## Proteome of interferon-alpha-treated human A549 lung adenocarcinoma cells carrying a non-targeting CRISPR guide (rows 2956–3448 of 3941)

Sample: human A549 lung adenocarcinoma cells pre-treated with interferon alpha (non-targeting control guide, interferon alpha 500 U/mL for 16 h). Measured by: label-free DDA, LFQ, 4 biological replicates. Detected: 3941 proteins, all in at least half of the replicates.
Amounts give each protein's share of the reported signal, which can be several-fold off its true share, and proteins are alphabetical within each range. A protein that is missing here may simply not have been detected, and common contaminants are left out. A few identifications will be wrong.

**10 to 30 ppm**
- ABCB7, Iron-sulfur clusters transporter ABCB7, mitochondrial
- ABCC3, ATP-binding cassette sub-family C member 3
- ABCG2, Broad substrate specificity ATP-binding cassette transporter ABCG2
- ABI2, Abl interactor 2
- ABRAXAS2, BRISC complex subunit Abraxas 2
- ACAD9, Complex I assembly factor ACAD9, mitochondrial
- ACSS2, Acetyl-coenzyme A synthetase, cytoplasmic
- ACTR10, Actin-related protein 10
- ACTR5, Actin-related protein 5
- ADPRS, ADP-ribosylhydrolase ARH3
- AFG2A, ATPase family gene 2 protein homolog A
- AGL, Glycogen debranching enzyme
- AIDA, Axin interactor, dorsalization-associated protein
- AKAP1, A-kinase anchor protein 1, mitochondrial
- ALDH1A3, Retinaldehyde dehydrogenase 3
- ALDH4A1, Delta-1-pyrroline-5-carboxylate dehydrogenase, mitochondrial
- ALG1, Chitobiosyldiphosphodolichol beta-mannosyltransferase
- ANAPC2, Anaphase-promoting complex subunit 2
- ANLN, Anillin
- AP2S1, AP-2 complex subunit sigma
- APPL1, DCC-interacting protein 13-alpha
- ARHGAP35, Rho GTPase-activating protein 35
- ARHGEF2, Rho guanine nucleotide exchange factor 2
- ARID2, AT-rich interactive domain-containing protein 2
- ARK2N, Protein ARK2N
- ARL1, ADP-ribosylation factor-like protein 1
- ARL2, ADP-ribosylation factor-like protein 2
- ARPIN, Arpin
- ASCC1, Activating signal cointegrator 1 complex subunit 1
- ASCC2, Activating signal cointegrator 1 complex subunit 2
- ASCC3, Activating signal cointegrator 1 complex subunit 3
- ASPSCR1, Tether containing UBX domain for GLUT4
- ASS1, Argininosuccinate synthase
- ATG5, Autophagy protein 5
- ATP5ME, ATP synthase F(0) complex subunit e, mitochondrial
- ATRX, Transcriptional regulator ATRX
- BCAP29, B-cell receptor-associated protein 29
- BCKDHA, 2-oxoisovalerate dehydrogenase subunit alpha, mitochondrial
- BOD1L1, Biorientation of chromosomes in cell division protein 1-like 1
- BRD2, Bromodomain-containing protein 2
- BRD3, Bromodomain-containing protein 3
- BTAF1, TATA-binding protein-associated factor 172
- C11orf54, Ester hydrolase C11orf54
- C1GALT1, Glycoprotein-N-acetylgalactosamine 3-beta-galactosyltransferase 1
- C2orf49, Ashwin
- CAMSAP1, Calmodulin-regulated spectrin-associated protein 1
- CAPG, Macrophage-capping protein
- CARM1, Histone-arginine methyltransferase CARM1
- CARS2, Probable cysteine--tRNA ligase, mitochondrial
- CASC3, Protein CASC3
- CASK, Peripheral plasma membrane protein CASK
- CASP2, Caspase-2
- CASP3, Caspase-3
- CASP6, Caspase-6
- CBX8, Chromobox protein homolog 8
- CC2D1A, Coiled-coil and C2 domain-containing protein 1A
- CCDC43, Coiled-coil domain-containing protein 43
- CCS, Copper chaperone for superoxide dismutase
- CCZ1/CCZ1B, Vacuolar fusion protein CCZ1 homolog
- CDC20, Cell division cycle protein 20 homolog
- CDC42EP4, Cdc42 effector protein 4
- CDCA5, Sororin
- CDK5RAP1, Mitochondrial tRNA methylthiotransferase CDK5RAP1
- CDK6, Cyclin-dependent kinase 6
- CDKN2AIP, CDKN2A-interacting protein
- CEACAM6, Cell adhesion molecule CEACAM6
- CEP55, Centrosomal protein of 55 kDa
- CETN2, Centrin-2
- CFDP1, Craniofacial development protein 1
- CHAF1A, Chromatin assembly factor 1 subunit A
- CHCHD1, Small ribosomal subunit protein mS37
- CHD1, Chromodomain-helicase-DNA-binding protein 1
- CHMP3, Charged multivesicular body protein 3
- CHST14, Carbohydrate sulfotransferase 14
- CIT, Citron Rho-interacting kinase
- CKMT1A, Creatine kinase U-type, mitochondrial
- CLASRP, CLK4-associating serine/arginine rich protein
- CLCC1, Chloride channel CLIC-like protein 1
- CLMN, Calmin
- CMSS1, Protein CMSS1
- COIL, Coilin
- COMMD1, COMM domain-containing protein 1
- COMMD5, COMM domain-containing protein 5
- CPT2, Carnitine O-palmitoyltransferase 2, mitochondrial
- CRNKL1, Crooked neck-like protein 1
- CSNK1D/CSNK1E, Casein kinase I isoform delta
- CTCF, Transcriptional repressor CTCF
- CTSA, Lysosomal protective protein
- CUSTOS, Protein CUSTOS
- CWC15, Spliceosome-associated protein CWC15 homolog
- CWC22, Pre-mRNA-splicing factor CWC22 homolog
- CXADR, Coxsackievirus and adenovirus receptor
- CYP2S1, Cytochrome P450 2S1
- CYP51A1, Lanosterol 14-alpha demethylase
- DAD1, Dolichyl-diphosphooligosaccharide--protein glycosyltransferase subunit DAD1
- DAPK1, Death-associated protein kinase 1
- DAPK3, Death-associated protein kinase 3
- DBR1, Lariat debranching enzyme
- DBT, Lipoamide acyltransferase component of branched-chain alpha-keto acid dehydrogenase complex, mitochondrial
- DCAF7, DDB1- and CUL4-associated factor 7
- DCK, Deoxycytidine kinase
- DCP1A, mRNA-decapping enzyme 1A
- DCTN3, Dynactin subunit 3
- DCTN4, Dynactin subunit 4
- DCTN6, Dynactin subunit 6
- DCUN1D5, DCN1-like protein 5
- DDAH1, N(G),N(G)-dimethylarginine dimethylaminohydrolase 1
- DDAH2, Putative hydrolase DDAH2
- DDI2, Protein DDI1 homolog 2
- DDX41, Probable ATP-dependent RNA helicase DDX41
- DDX51, ATP-dependent RNA helicase DDX51
- DECR2, Peroxisomal 2,4-dienoyl-CoA reductase [(3E)-enoyl-CoA-producing]
- DENND4C, DENN domain-containing protein 4C
- DHODH, Dihydroorotate dehydrogenase (quinone), mitochondrial
- DIS3L2, DIS3-like exonuclease 2
- DLG1, Disks large homolog 1
- DLGAP5, Disks large-associated protein 5
- DNAJC13, DnaJ homolog subfamily C member 13
- DNAJC25/GNG10, DnaJ homolog subfamily C member 25
- DNAJC3, DnaJ homolog subfamily C member 3
- DOCK5, Dedicator of cytokinesis protein 5
- DPF2, Zinc finger protein ubi-d4
- DRG2, Developmentally-regulated GTP-binding protein 2
- DSC2, Desmocollin-2
- DUS2, tRNA-dihydrouridine(20) synthase [NAD(P)+]-like
- DYNLT1, Dynein light chain Tctex-type 1
- ECD, Protein ecdysoneless homolog
- ECE1, Endothelin-converting enzyme 1
- ECI2, Enoyl-CoA delta isomerase 2
- EDC3, Enhancer of mRNA-decapping protein 3
- EEA1, Early endosome antigen 1
- EEFSEC, Selenocysteine-specific elongation factor
- EHBP1, EH domain-binding protein 1
- EHBP1L1, EH domain-binding protein 1-like protein 1
- EHMT1, Histone-lysine N-methyltransferase EHMT1
- EIF2B3, Translation initiation factor eIF2B subunit gamma
- EIF2B5, Translation initiation factor eIF2B subunit epsilon
- EIF2D, Eukaryotic translation initiation factor 2D
- ELMO2, Engulfment and cell motility protein 2
- ELOVL5, Very long chain fatty acid elongase 5
- EMC3, ER membrane protein complex subunit 3
- ENDOD1, Endonuclease domain-containing 1 protein
- EP300, Histone acetyltransferase p300
- ERAP1, Endoplasmic reticulum aminopeptidase 1
- ERCC4, DNA repair endonuclease XPF
- ERCC6L, DNA excision repair protein ERCC-6-like
- ERLEC1, Endoplasmic reticulum lectin 1
- ETNK1, Ethanolamine kinase 1
- EXD2, Exonuclease 3'-5' domain-containing protein 2
- EXOC1, Exocyst complex component 1
- EXOC6, Exocyst complex component 6
- EXOSC1, Exosome complex component CSL4
- FAF1, FAS-associated factor 1
- FAM114A2, Protein FAM114A2
- FAM241B, Protein FAM241B
- FAM3C, Protein FAM3C
- FAM91A1, Protein FAM91A1
- FAR1, Fatty acyl-CoA reductase 1
- FBLN1, Fibulin-1
- FBXO21, F-box only protein 21
- FCHO2, F-BAR domain only protein 2
- FIP1L1, Pre-mRNA 3'-end-processing factor FIP1
- FKBP10, Peptidyl-prolyl cis-trans isomerase FKBP10
- FKBP8, Peptidyl-prolyl cis-trans isomerase FKBP8
- FLVCR1, Choline/ethanolamine transporter FLVCR1
- FNDC3B, Fibronectin type III domain-containing protein 3B
- FNTB, Protein farnesyltransferase subunit beta
- FRG1, Protein FRG1
- FYCO1, FYVE and coiled-coil domain-containing protein 1
- GABPA, GA-binding protein alpha chain
- GAK, Cyclin-G-associated kinase
- GATAD2A, Transcriptional repressor p66-alpha
- GCC2, GRIP and coiled-coil domain-containing protein 2
- GEMIN2, Gem-associated protein 2
- GET4, Golgi to ER traffic protein 4 homolog
- GGA1, ADP-ribosylation factor-binding protein GGA1
- GGA3, ADP-ribosylation factor-binding protein GGA3
- GLB1, Beta-galactosidase
- GMDS, GDP-mannose 4,6 dehydratase
- GNL1, Guanine nucleotide-binding protein-like 1
- GOLGA5, Golgin subfamily A member 5
- GPAT3, Glycerol-3-phosphate acyltransferase 3
- GPATCH4, G patch domain-containing protein 4
- GPATCH8, G patch domain-containing protein 8
- GPC6, Glypican-6
- GPR107, Protein GPR107
- GRAMD1A, Protein Aster-A
- GSDME, Gasdermin-E
- GSK3B, Glycogen synthase kinase-3 beta
- GTF3C3, General transcription factor 3C polypeptide 3
- GTPBP10, GTP-binding protein 10
- HAX1, HCLS1-associated protein X-1
- HEATR5A, HEAT repeat-containing protein 5A
- HERC5, E3 ISG15--protein ligase HERC5
- HERC6, Probable E3 ubiquitin-protein ligase HERC6
- HJURP, Holliday junction recognition protein
- HPS6, BLOC-2 complex member HPS6
- IFIT2, Interferon-induced protein with tetratricopeptide repeats 2
- IMP3, U3 small nucleolar ribonucleoprotein protein IMP3
- INTS14, Integrator complex subunit 14
- IPO8, Importin-8
- IQGAP3, Ras GTPase-activating-like protein IQGAP3
- IRF9, Interferon regulatory factor 9
- ISOC1, Isochorismatase domain-containing protein 1
- ISY1, Pre-mRNA-splicing factor ISY1 homolog
- ITGA2, Integrin alpha-2
- ITPK1, Inositol-tetrakisphosphate 1-kinase
- IWS1, Protein IWS1 homolog
- JAK1, Tyrosine-protein kinase JAK1
- KCMF1, E3 ubiquitin-protein ligase KCMF1
- KHDC4, KH homology domain-containing protein 4
- KIF11, Kinesin-like protein KIF11
- KIF2A, Kinesin-like protein KIF2A
- KPNA6, Importin subunit alpha-7
- KRR1, KRR1 small subunit processome component homolog
- KTI12, Protein KTI12 homolog
- LARS2, Leucine--tRNA ligase, mitochondrial
- LDAH, Lipid droplet-associated hydrolase
- LEMD3, Inner nuclear membrane protein Man1
- LIN7C, Protein lin-7 homolog C
- LLGL2, LLGL scribble cell polarity complex component 2
- LMAN2L, VIP36-like protein
- LNPK, Endoplasmic reticulum junction formation protein lunapark
- LRATD2, Protein LRATD2
- LRBA, Lipopolysaccharide-responsive and beige-like anchor protein
- LRRC8A, Volume-regulated anion channel subunit LRRC8A
- LRRFIP2, Leucine-rich repeat flightless-interacting protein 2
- LUZP1, Leucine zipper protein 1
- LYRM7, Complex III assembly factor LYRM7
- MAD2L1, Mitotic spindle assembly checkpoint protein MAD2A
- MAK16, Protein MAK16 homolog
- MAP1S, Microtubule-associated protein 1S
- MAP2K4, Dual specificity mitogen-activated protein kinase kinase 4
- MAP7D1, MAP7 domain-containing protein 1
- MBD3, Methyl-CpG-binding domain protein 3
- MDC1, Mediator of DNA damage checkpoint protein 1
- MEAK7, MTOR-associated protein MEAK7
- MED1, Mediator of RNA polymerase II transcription subunit 1
- MED29, Mediator of RNA polymerase II transcription subunit 29
- MED9, Mediator of RNA polymerase II transcription subunit 9
- METTL16, RNA N(6)-adenosine-methyltransferase METTL16
- METTL2B/METTL2A, tRNA N(3)-cytidine methyltransferase METTL2B
- MGME1, Mitochondrial genome maintenance exonuclease 1
- MLH1, DNA mismatch repair protein Mlh1
- MLKL, Mixed lineage kinase domain-like protein
- MLLT3, Protein AF-9
- MMAB, Corrinoid adenosyltransferase MMAB
- MMTAG2, Multiple myeloma tumor-associated protein 2
- MMUT, Methylmalonyl-CoA mutase, mitochondrial
- MOV10, Helicase MOV-10
- MPDU1, Mannose-P-dolichol utilization defect 1 protein
- MPDZ, Multiple PDZ domain protein
- MRI1, Methylthioribose-1-phosphate isomerase
- MRPL18, Large ribosomal subunit protein uL18m
- MRPL32, Large ribosomal subunit protein bL32m
- MRPS30, Large ribosomal subunit protein mL65
- MRRF, Ribosome-recycling factor, mitochondrial
- MT1X/MT1G/MT2A/…, Metallothionein-1X
- MTPAP, Poly(A) RNA polymerase, mitochondrial
- MYO6, Unconventional myosin-VI
- NAA30, N-alpha-acetyltransferase 30
- NAA35, N-alpha-acetyltransferase 35, NatC auxiliary subunit
- NAPG, Gamma-soluble NSF attachment protein
- NBEAL2, Neurobeachin-like protein 2
- NBN, Nibrin
- NCK1, SH2/SH3 adapter protein NCK1
- NECAP2, Adaptin ear-binding coat-associated protein 2
- NECTIN3, Nectin-3
- NEDD4L, E3 ubiquitin-protein ligase NEDD4-like
- NF1, Neurofibromin
- NHSL3, NHS-like protein 3
- NMD3, 60S ribosomal export protein NMD3
- NMRAL1, NmrA-like family domain-containing protein 1
- NOM1, Nucleolar MIF4G domain-containing protein 1
- NOP14, Nucleolar protein 14
- NPC1, NPC intracellular cholesterol transporter 1
- NPEPL1, Probable aminopeptidase NPEPL1
- NRP2, Neuropilin-2
- NSMCE3, Non-structural maintenance of chromosomes element 3 homolog
- NSMCE4A, Non-structural maintenance of chromosomes element 4 homolog A
- NSRP1, Nuclear speckle splicing regulatory protein 1
- NSUN5/NSUN5P2, 28S rRNA (cytosine-C(5))-methyltransferase
- NUDCD3, NudC domain-containing protein 3
- NUP188, Nucleoporin NUP188
- NUSAP1, Nucleolar and spindle-associated protein 1
- OARD1, ADP-ribose glycohydrolase OARD1
- OASL, 2'-5'-oligoadenylate synthase-like protein
- OPTN, Optineurin
- ORC4, Origin recognition complex subunit 4
- ORMDL2, ORM1-like protein 2
- OTUD4, OTU domain-containing protein 4
- OXLD1, Oxidoreductase-like domain-containing protein 1
- OXSM, 3-oxoacyl-[acyl-carrier-protein] synthase, mitochondrial
- PALS1, Protein PALS1
- PARD6B, Partitioning defective 6 homolog beta
- PAXX, Protein PAXX
- PCDH9, Protocadherin-9
- PDE3A, cGMP-inhibited 3',5'-cyclic phosphodiesterase 3A
- PDIA5, Protein disulfide-isomerase A5
- PDLIM7, PDZ and LIM domain protein 7
- PDZK1, Na(+)/H(+) exchange regulatory cofactor NHE-RF3
- PEX14, Peroxisomal membrane protein PEX14
- PGM2, Phosphopentomutase
- PHAX, Phosphorylated adapter RNA export protein
- PHIP, PH-interacting protein
- PIGK, GPI-anchor transamidase
- PIH1D1, PIH1 domain-containing protein 1
- PIK3C2A, Phosphatidylinositol 4-phosphate 3-kinase C2 domain-containing subunit alpha
- PIK3R4, Phosphoinositide 3-kinase regulatory subunit 4
- PLCB3, 1-phosphatidylinositol 4,5-bisphosphate phosphodiesterase beta-3
- PLEKHG3, Pleckstrin homology domain-containing family G member 3
- PML, Protein PML
- PNPLA6, Patatin-like phospholipase domain-containing protein 6
- POGZ, Pogo transposable element with ZNF domain
- POLR2D, DNA-directed RNA polymerase II subunit RPB4
- POLR2G, DNA-directed RNA polymerase II subunit RPB7
- POLRMT, DNA-directed RNA polymerase, mitochondrial
- POP7, Ribonuclease P protein subunit p20
- PPFIA1, Liprin-alpha-1
- PPIE, Peptidyl-prolyl cis-trans isomerase E
- PPIG, Peptidyl-prolyl cis-trans isomerase G
- PPM1B, Protein phosphatase 1B
- PPM1F, Protein phosphatase 1F
- PPP2R1B, Serine/threonine-protein phosphatase 2A 65 kDa regulatory subunit A beta isoform
- PPP4R3A, Serine/threonine-protein phosphatase 4 regulatory subunit 3A
- PPP6C, Serine/threonine-protein phosphatase 6 catalytic subunit
- PPT1, Palmitoyl-protein thioesterase 1
- PRCC, Proline-rich protein PRCC
- PRIM2, DNA primase large subunit
- PRKD2, Serine/threonine-protein kinase D2
- PRORP, Mitochondrial ribonuclease P catalytic subunit
- PRRC1, Protein PRRC1
- PTER, N-acetyltaurine hydrolase
- PTPN6, Tyrosine-protein phosphatase non-receptor type 6
- PTPRF, Receptor-type tyrosine-protein phosphatase F
- PTPRJ, Receptor-type tyrosine-protein phosphatase eta
- PUM1, Pumilio homolog 1
- PUM2, Pumilio homolog 2
- QKI, KH domain-containing RNA-binding protein QKI
- QTRT2, Queuine tRNA-ribosyltransferase accessory subunit 2
- RAB11A, Ras-related protein Rab-11A
- RAB4A, Ras-related protein Rab-4A
- RABGAP1, Rab GTPase-activating protein 1
- RAD23A, UV excision repair protein RAD23 homolog A
- RASAL2, Ras GTPase-activating protein nGAP
- RBM19, Probable RNA-binding protein 19
- RBM22, Pre-mRNA-splicing factor RBM22
- RBM34, RNA-binding protein 34
- RCL1, RNA 3'-terminal phosphate cyclase-like protein
- RCOR1, REST corepressor 1
- RDH10, Retinol dehydrogenase 10
- REEP4, Receptor expression-enhancing protein 4
- RETSAT, All-trans-retinol 13,14-reductase
- REXO4, RNA exonuclease 4
- RFC1, Replication factor C subunit 1
- RFK, Riboflavin kinase
- RHOB, Rho-related GTP-binding protein RhoB
- RHOT2, Mitochondrial Rho GTPase 2
- RHPN2, Rhophilin-2
- RIPK1, Receptor-interacting serine/threonine-protein kinase 1
- RNASEH2C, Ribonuclease H2 subunit C
- RNF181, E3 ubiquitin-protein ligase RNF181
- RNF214, RING finger protein 214
- ROBO1, Roundabout homolog 1
- RRAS2, Ras-related protein R-Ras2
- RRP9, U3 small nucleolar RNA-interacting protein 2
- RTN4IP1, NAD(P)H oxidoreductase RTN4IP1, mitochondrial
- SCAF1, Splicing factor, arginine/serine-rich 19
- SCAF11, Protein SCAF11
- SCML2, Sex comb on midleg-like protein 2
- SCRN2, Secernin-2
- SCYL2, SCY1-like protein 2
- SDE2, Splicing regulator SDE2
- SDF2, Stromal cell-derived factor 2
- SERINC1, Serine incorporator 1
- SETD3, Actin-histidine N-methyltransferase
- SFXN4, Sideroflexin-4
- SGPL1, Sphingosine-1-phosphate lyase 1
- SH3PXD2B, SH3 and PX domain-containing protein 2B
- SHPK, Sedoheptulokinase
- SLBP, Histone RNA hairpin-binding protein
- SLC12A7, Solute carrier family 12 member 7
- SLC30A1, Proton-coupled zinc antiporter SLC30A1
- SLC35E1, Solute carrier family 35 member E1
- SLC38A10, Solute carrier family 38 member 10
- SLC39A10, Zinc transporter ZIP10
- SLC5A6, Sodium-dependent multivitamin transporter
- SMAD4, Mothers against decapentaplegic homolog 4
- SMARCA2/SMARCA4, SWI/SNF-related matrix-associated actin-dependent regulator of chromatin subfamily A member 2
- SMARCD1, SWI/SNF-related matrix-associated actin-dependent regulator of chromatin subfamily D member 1
- SMG8, Nonsense-mediated mRNA decay factor SMG8
- SMG9, Nonsense-mediated mRNA decay factor SMG9
- SMYD3, Histone-lysine N-methyltransferase SMYD3
- SNAP29, Synaptosomal-associated protein 29
- SNF8, Vacuolar-sorting protein SNF8
- SP3, Transcription factor Sp3
- SPAG5, Sperm-associated antigen 5
- SPATA20, Spermatogenesis-associated protein 20
- SPATS2, Spermatogenesis-associated serine-rich protein 2
- SPC25, Kinetochore protein Spc25
- SPCS3, Signal peptidase complex subunit 3
- SPECC1L, Cytospin-A
- SPEN, Msx2-interacting protein
- SPG21, Maspardin
- SPOUT1, 28S rRNA (uridine-N(3))-methyltransferase
- SPRYD7, SPRY domain-containing protein 7
- SRA1, Steroid receptor RNA activator 1
- STAT6, Signal transducer and activator of transcription 6
- STAU2, Double-stranded RNA-binding protein Staufen homolog 2
- STK10, Serine/threonine-protein kinase 10
- STK3, Serine/threonine-protein kinase 3
- STK39, STE20/SPS1-related proline-alanine-rich protein kinase
- STX18, Syntaxin-18
- STXBP2, Syntaxin-binding protein 2
- SUGP1, SURP and G-patch domain-containing protein 1
- SUPV3L1, ATP-dependent RNA helicase SUPV3L1, mitochondrial
- SUSD2, Sushi domain-containing protein 2
- SUZ12, Polycomb protein SUZ12
- SYNM, Synemin
- SYNPO, Synaptopodin
- SYVN1, E3 ubiquitin-protein ligase synoviolin
- TACC3, Transforming acidic coiled-coil-containing protein 3
- TASOR, Protein TASOR
- TBK1, Serine/threonine-protein kinase TBK1
- TCF12, Transcription factor 12
- TDP2, Tyrosyl-DNA phosphodiesterase 2
- TELO2, Telomere length regulation protein TEL2 homolog
- TERF2, Telomeric repeat-binding factor 2
- THEM6, Protein THEM6
- THOC5, THO complex subunit 5
- THUMPD3, tRNA (guanine(6)-N(2))-methyltransferase THUMP3
- TIA1, Cytotoxic granule associated RNA binding protein TIA1
- TIMM9, Mitochondrial import inner membrane translocase subunit Tim9
- TMEM201, Transmembrane protein 201
- TMEM30A, Cell cycle control protein 50A
- TMT1B, Thiol S-methyltransferase TMT1B
- TOM1, Target of Myb1 membrane trafficking protein
- TOR3A, Torsin-3A
- TOR4A, Torsin-4A
- TPBG, Trophoblast glycoprotein
- TRADD, Tumor necrosis factor receptor type 1-associated DEATH domain protein
- TRAFD1, TRAF-type zinc finger domain-containing protein 1
- TRIM26, Tripartite motif-containing protein 26
- TRIO, Triple functional domain protein
- TRIP11, Thyroid receptor-interacting protein 11
- TRRAP, Transformation/transcription domain-associated protein
- TRUB1, Pseudouridylate synthase TRUB1
- TSEN34, tRNA-splicing endonuclease subunit Sen34
- TSKU, Tsukushi
- TSPYL1, Testis-specific Y-encoded-like protein 1
- TSPYL5, Testis-specific Y-encoded-like protein 5
- TXLNG, Gamma-taxilin
- TXNDC15, Thioredoxin domain-containing protein 15
- UBE2D2/UBE2D3, Ubiquitin-conjugating enzyme E2 D2
- UBE2E2/UBE2E3, Ubiquitin-conjugating enzyme E2 E2
- UBE3C, Ubiquitin-protein ligase E3C
- UBL5, Ubiquitin-like protein 5
- UBXN7, UBX domain-containing protein 7
- UPF2, Regulator of nonsense transcripts 2
- USP19, Ubiquitin carboxyl-terminal hydrolase 19
- USP47, Ubiquitin carboxyl-terminal hydrolase 47
- UTP6, U3 small nucleolar RNA-associated protein 6 homolog
- VAC14, Protein VAC14 homolog
- VAMP8, Vesicle-associated membrane protein 8
- VIL1, Villin-1
- VIRMA, Protein virilizer homolog
- VPS13A, Intermembrane lipid transfer protein VPS13A
- VPS13C, Intermembrane lipid transfer protein VPS13C
- VPS33A, Vacuolar protein sorting-associated protein 33A
- VPS33B, Vacuolar protein sorting-associated protein 33B
- VPS35L, VPS35 endosomal protein-sorting factor-like
- VPS45, Vacuolar protein sorting-associated protein 45
- VPS53, Vacuolar protein sorting-associated protein 53 homolog
- WAC, WW domain-containing adapter protein with coiled-coil
- WBP2, WW domain-binding protein 2
- WDR26, WD repeat-containing protein 26
- WDR44, WD repeat-containing protein 44
- WDR62, WD repeat-containing protein 62
- WDR73, Integrator complex assembly factor WDR73
- WDR82, WD repeat-containing protein 82
- WTAP, Pre-mRNA-splicing regulator WTAP
- XPOT, Exportin-T
- XRCC1, DNA repair protein XRCC1
- YAP1, Transcriptional coactivator YAP1
- YEATS4, YEATS domain-containing protein 4
- YTHDC2, 3'-5' RNA helicase YTHDC2
- ZC3HC1, Zinc finger C3HC-type protein 1
- ZDHHC5, Palmitoyltransferase ZDHHC5
- ZFPL1, Zinc finger protein-like 1
- ZNF281, Zinc finger protein 281
- ZNF579, Zinc finger protein 579
- ZNF598, E3 ubiquitin-protein ligase ZNF598
- ZNHIT2, Zinc finger HIT domain-containing protein 2